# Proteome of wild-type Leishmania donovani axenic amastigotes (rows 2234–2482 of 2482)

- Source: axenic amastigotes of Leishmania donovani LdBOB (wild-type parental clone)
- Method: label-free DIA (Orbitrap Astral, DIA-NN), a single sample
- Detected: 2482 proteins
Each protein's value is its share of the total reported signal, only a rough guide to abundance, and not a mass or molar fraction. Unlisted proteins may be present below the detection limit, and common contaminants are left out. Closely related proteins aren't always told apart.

gene	description	amount (ppm)
LDBPK_070400	Hypothetical_protein_conserved	22
CGC21_29230	Calpain cysteine protease family protein	22
CGC21_1885	Calpain-like cysteine peptidase	22
CGC21_26600	serine O-acetyltransferase	22
LDBPK_310500	Uncharacterized protein	22
LDBPK_340110	DNA-directed primase/polymerase protein	22
LDBPK_271290	Protein kinase, putative	22
LDBPK_280470	Rrp44p homologue, putative	22
LDBPK_351720	Casein kinase II, putative	22
LDBPK_120265	Integral membrane protein	22
CGC21_6820	NLI interacting factor-like phosphatase family protein	21
LDBPK_260460	Importin N-terminal domain-containing protein	21
LDBPK_366150	Non-specific serine/threonine protein kinase	21
LDBPK_301380	BRCT domain-containing protein	21
LDBPK_060200	PH-like domain-containing protein	21
CGC21_24150	Bifunctional dihydrofolate reductase-thymidylate synthase	21
CGC21_15830	Uncharacterized protein	21
LDBPK_252290	DnaJ domain family protein	21
LDBPK_201340	Calpain-like cysteine peptidase, putative	21
LDBPK_300540	N-acetyltransferase B complex (NatB) non catalytic subunit family protein	21
CGC20_14150	Hypothetical_protein_conserved	21
LDBPK_344040	DNA polymerase delta subunit 3	21
LDBPK_302760	Translation machinery associated TMA7, putative	21
CGC21_31520	Alpha/beta hydrolase family protein	21
CGC20_4720	Cleavage and polyadenylation specificity factor subunit 5	21
CGC21_11610	Microtubule-binding stalk of dynein motor family protein	21
CGC20_8730	Fcf1 family protein	20
CGC20_37750	HAD ATPase, P-type, IC family protein	20
CGC20_0880	Coatomer subunit zeta	20
LDBPK_010240	DNA excision/repair protein SNF2, putative	20
CGC21_14010	Macro domain family protein	20
LDBPK_050800	MYND zinc finger (ZnF) domain-like protein	20
LDBPK_271740	Dual specificity phosphatase, catalytic domain family protein	20
CGC21_6795	NADPH--hemoprotein reductase	20
CGC21_26360	Coiled-coil domain-containing protein 6	20
CGC20_26665	Alpha-tubulin N-acetyltransferase	20
LDBPK_300250	Ubiquitin hydrolase, putative	20
LDBPK_270440	Uncharacterized protein	20
CGC20_36365	Dual specificity phosphatase, catalytic domain family protein	20
CGC21_16825	GAF domain/TIP41-like family, putative	20
LDBPK_221220	Intraflagellar transport protein-like protein	20
LDBPK_170640	Bis(5'-nucleosyl)-tetraphosphatase	19
LDBPK_140850	Uncharacterized protein	19
CGC21_18030	Hypothetical_protein_conserved	19
LDBPK_060980	glutamine--fructose-6-phosphate transaminase (isomerizing)	19
LDBPK_332540	Diphthamide synthesis protein	19
CGC21_3885	Putative N6-adenine methyltransferase family protein	19
CGC21_35220	Alpha N-terminal protein methyltransferase 1	19
LDBPK_171240	WW domain containing protein, putative	19
LDBPK_210900	Temperature dependent protein affecting M2 dsRNA replication family protein	19
LDBPK_252030	Kinesin, putative	19
LDBPK_291090	Uncharacterized protein	19
LDBPK_240440	Hypothetical predicted transmembrane protein	19
CGC20_9260	QA-SNARE protein putative	19
CGC21_29745	BRCA2, oligonucleotide/oligosaccharide-binding, domain 1 family protein	19
CGC20_20615	AP-1 complex subunit gamma	19
CGC20_34750	As/Sb_Reductase/GeneDB:LmjF.32.2740	19
CGC21_11695	Cilia- and flagella-associated protein 300	19
LDBPK_261400	MORN repeat/FYVE zinc finger containing protein, putative	19
LDBPK_221060	Translation initiation factor IF-2, mitochondrial	19
LDBPK_320340	Integral membrane protein	19
LDBPK_070600	Cysteine peptidase B (CPB)	19
CGC20_38980	Got1/Sft2-like family protein	19
LDBPK_191480	Mitogen activated protein kinase 4, putative	19
LDBPK_365480	Uncharacterized protein	19
CGC21_5740	Uncharacterized protein	19
LDBPK_321880	Uncharacterized protein	19
CGC20_17275	Oxidoreductase-like protein	18
LDBPK_251700	Uncharacterized protein	18
LDBPK_300190	Uncharacterized protein	18
CGC21_17870	AMP-binding enzyme family protein	18
LDBPK_361770	Mitochondrial inner membrane protease ATP23	18
CGC21_14965	VHS domain family protein	18
LDBPK_343840	Hypothetical_protein_conserved	18
LDBPK_060950	Hypothetical_protein_conserved	18
LDBPK_340040	DnaJ domain containing protein, putative	18
CGC20_21060	Cytochrome b5-like Heme/Steroid binding domain containing protein, putative	18
LDBPK_200200	Uncharacterized protein	17
LDBPK_354110	Protein kinase, putative	17
LDBPK_080640	Uncharacterized protein	17
CGC21_32705	TsaA-like domain-containing protein	17
LDBPK_140900	SNF2 family helicase-like protein, putative	17
Sec24	Sec24	17
LDBPK_290160	Intraflagellar transport protein B2	17
LDBPK_231820	Csl4p homologue, putative	17
CGC21_16300	High-temperature-induced dauer-formation family protein	17
LDBPK_250290	RNA-binding protein, putative	17
CGC21_29260	Pre-mRNA-splicing factor 38	17
LDBPK_322720	WD domain, G-beta repeat family protein	17
LDBPK_251280	WD domain, G-beta repeat family protein	17
CGC20_33425	Hypothetical_protein_conserved	17
CGC21_9975	Leucine rich repeat family protein	17
LDBPK_361570	Uncharacterized protein	17
LDBPK_060490	Condensin complex subunit 2	17
LDBPK_090940	Phospholipid transporting ATPase-like protein, putative	17
CGC20_30645	NGG1 interacting factor 3-like protein	17
CGC21_14550	C2 domain family protein	17
LDBPK_280440	HIT zinc finger/Zinc finger C-x8-C-x5-C-x3-H type (And similar), putative	17
LDBPK_181050	5-oxoprolinase, putative	17
LDBPK_342900	Integral membrane protein	16
CGC20_4790	Cytosolic Fe-S cluster assembly factor NUBP2 homolog	16
LDBPK_050490	Uncharacterized protein	16
CGC20_6625	sphinganine-1-phosphate aldolase	16
CGC20_21070	Cilia- and flagella-associated protein 418	16
LDBPK_220400	Rab-GAP TBC domain-containing protein	16
CGC20_13410	4-hydroxybenzoate polyprenyltransferase, mitochondrial	16
CGC21_7805	Hsp70 family protein	16
CGC20_17020	GPN-loop GTPase	16
CGC21_7020	Protein-S-isoprenylcysteine O-methyltransferase	16
CGC20_2725	Hypothetical_protein_conserved	16
CGC21_31340	C3H1-type domain-containing protein	16
LDBPK_050880	Hypothetical_protein_conserved	16
CGC21_31415	Queuine tRNA-ribosyltransferase accessory subunit 2	16
CGC21_18985	RNA binding protein, putative	16
LDBPK_290540	C2H2-type domain-containing protein	16
LDBPK_090460	Protein kinase, putative	15
CGC20_19245	Hypothetical_protein_conserved	15
LDBPK_060720	RanBP2-type domain-containing protein	15
LDBPK_070020	Isy1-like splicing family, putative	15
LDBPK_150920	Uncharacterized protein	15
LDBPK_091280	AAA family ATPase, putative	15
CGC21_16680	Sister chromatid cohesion protein	15
LDBPK_240380	Ppg3-related protein-like protein	15
CGC21_1795	Nonspecific lipid-transfer protein, putative	15
LDBPK_354930	Protein FAM184A/B N-terminal domain-containing protein	15
LDBPK_080400	Uncharacterized protein	15
LDBPK_020130	Conserved oligomeric Golgi complex subunit 1	15
CGC21_19590	Hypothetical_protein_conserved	14
CGC21_17225	SET domain containing protein, putative	14
LDBPK_312190	tRNA ligase phosphodiesterase domain-containing protein	14
CGC20_0330	OTU-like cysteine protease family protein	14
CGC20_19575	Aldehyde dehydrogenase	14
LDBPK_010630	DNA-damage inducible protein DDI1-like protein	14
CGC21_14710	Esterase PHB depolymerase/Prolyl oligopeptidase family, putative	14
LDBPK_331570	Uncharacterized protein	14
LDBPK_280630	Uncharacterized protein	14
CGC20_27140	Ubiquitin carboxyl-terminal hydrolase	14
LDBPK_323240	Roc domain-containing protein	14
CGC20_17705	Hypothetical_protein_conserved	14
CGC20_13725	BTB/POZ domain containing protein, putative	14
LDBPK_302720	GRAM domain containing protein, putative	14
LDBPK_120070r	Uncharacterized protein	14
CGC21_28565	5'-AMP-activated protein kinase catalytic subunit alpha, putative	14
CGC21_33835	Major vault protein-like protein	14
LDBPK_231620	Transmembrane protein	14
CGC20_6390	Aldehyde dehydrogenase family protein	14
LDBPK_100630	Chromatin assembly factor 1 subunit A, putative	14
LDBPK_020210	Glycosyltransferase (GlcNAc) family protein	14
LDBPK_260430	Hypothetical_protein_conserved	13
CGC20_27030	Transcription factor IIIb, putative	13
CGC21_27290	Uncharacterized protein	13
CGC21_7255	CRAL/TRIO domain family protein	13
LDBPK_332230	Phosphoglycerate mutase, putative	13
CGC21_38150	Uncharacterized protein	13
LDBPK_110740	CCZ1/INTU/HSP4 first Longin domain-containing protein	13
LDBPK_280450	Hypothetical_protein_conserved	13
LDBPK_201100	WD domain, G-beta repeat family protein	13
LDBPK_230640	Uncharacterized protein	13
LDBPK_301210	MI domain-containing protein	13
LDBPK_210870	Ras-related protein Rab-21	13
CGC20_26015	Ras family protein	13
CGC21_20450	DNA polymerase alpha subunit B	13
LDBPK_300460	Eukaryotic translation initiation factor 4e, putative	12
LDBPK_130870	AMP deaminase, putative	12
CGC20_26820	Prefoldin subunit 4	12
LDBPK_150300	Uncharacterized protein	12
CGC21_10665	Dynein-associated protein, putative	12
LDBPK_050550	Cdc2-related kinase, putative	12
LDBPK_311340	PPM-type phosphatase domain-containing protein	12
LDBPK_051110	RRM domain-containing protein	12
CGC21_9735	AFG1-like ATPase family protein	12
LDBPK_366240	WW domain-containing protein	12
CGC21_27735	Aurora kinase	12
CGC21_13545	Uncharacterized protein	12
CGC21_26740	3'-5' exonuclease family protein	12
CGC20_14010	DNA-direcetd RNA polymerase II, subunit 9, putative	12
LDBPK_241660	Uncharacterized protein	12
CGC21_18005	CWF21 domain-containing protein	12
LDBPK_151590	Uncharacterized protein	12
CGC20_15875	Rhodanese domain-containing protein	12
LDBPK_200470	TFIIH basal transcription factor subunit	11
CGC21_31090	Stress responsive A/B Barrel Domain family protein	11
CGC21_15805	ATP-dependent RNA helicase	11
CGC20_6885	Hypothetical_protein_conserved	11
LDBPK_366580	Serine/threonine-protein kinase TOR	11
CGC21_4400	Rab-GTPase-TBC domain containing protein, putative	11
CGC21_25635	Leucine-rich repeat protein, putative	11
LDBPK_290560	Exonuclease, putative	11
CGC21_8280	Uncharacterized protein	11
CGC20_3335	Hypothetical_protein_conserved	10
LDBPK_262570	Uncharacterized protein	10
LDBPK_342010	Galactose oxidase, central domain family protein	10
CGC21_9105	Ubiquitin-2 like Rad60 SUMO-like family protein	10
CGC20_12555	mitogen-activated protein kinase kinase	10
CGC20_32120	Protein kinase domain family protein	10
CGC21_22350	Protein kinase domain family protein	10
LDBPK_110860	Sister chromatid cohesion protein	10
CGC20_10090	Signal recognition particle receptor subunit beta	9.8
LDBPK_291060	Kinesin, putative	9.6
LDBPK_120930	Uncharacterized protein	9.6
CGC21_13280	CBF/Mak21 family protein	9.5
LDBPK_302120	Uncharacterized protein	9.3
CGC21_7795	Parkin co-regulated family protein	9.2
CGC21_19815	Uncharacterized protein	9.2
LDBPK_311430	Uncharacterized protein	9.2
CGC21_33955	Kua-ubiquitin conjugating enzyme hybrid localization domain family protein	9.1
CGC21_19220	Vacuolar protein-sorting-associated protein 36	9
CGC20_18520	Cyclophilin 3, putative	9
LDBPK_280100	Hypothetical_protein_conserved	8.9
LDBPK_060750	Protein AF-9 homolog	8.8
CGC21_34980	KU80 protein, putative	8.6
LDBPK_355090	Uncharacterized protein	8.5
CGC21_16565	Cyclin 11, putative	8.5
LDBPK_332250	Uncharacterized protein	8.4
LDBPK_071050	Protein kinase, putative	8.4
LDBPK_271460	Diacylglycerol acyltransferase, putative	8.3
CGC21_31825	60S ribosomal export protein NMD3	8.2
CGC21_27755	Uncharacterized protein	8.2
CGC21_16590	Inositol-1,3,4-trisphosphate 5/6-kinase	8.2
LDBPK_302110	Uncharacterized protein	8.2
CGC20_26275	Dullard-like phosphatase domain protein	7.9
CGC21_21045	Uncharacterized protein	7.8
LDBPK_191020	Uncharacterized protein	7.7
CGC21_5760	Ankyrin repeats (3 copies) family protein	7.7
CGC21_9730	Uncharacterized protein	7.5
LDBPK_191300	Uncharacterized protein	7.5
LDBPK_251590	Uncharacterized protein	7.2
LDBPK_281770	Uncharacterized protein	7.1
LDBPK_191470	Pre-RNA processing PIH1/Nop17, putative	7.1
LDBPK_251070	Protein kinase domain family protein	6.6
LDBPK_361540	Hypothetical_protein_conserved	6.6
CGC21_6485	Hypothetical_protein_conserved	6.4
CGC21_34920	rRNA adenine N(6)-methyltransferase	6.3
CGC21_20260	LicD family protein	6.3
CGC21_9420	Uncharacterized protein	6.3
CGC21_29730	Calcium-activated BK potassium channel alpha subunit family protein	5.9
CGC21_3025	Phosphodiesterase	5.9
LDBPK_331280	F-box domain-containing protein	5.7
CGC21_18620	Uncharacterized protein	5.7
CGC21_30705	Pentatricopeptide repeat domain family protein	5.3
LDBPK_231600	Uncharacterized protein	5
LDBPK_210360	Hypothetical_protein_conserved	4.9
LDBPK_330300	Cleavage stimulation factor 50 kDa subunit	4.8
CGC21_13635	Uncharacterized protein	4.7
LDBPK_280810	DNA repair protein, putative	4.7
LDBPK_342040	Dynamin family/50S ribosome-binding GTPase, putative	4.6
CGC21_17415	EF-hand domain containing protein, putative	4.2
CGC21_11875	Lipase (Class 3) family protein	1.9
CGC21_13375	Uncharacterized protein	1.2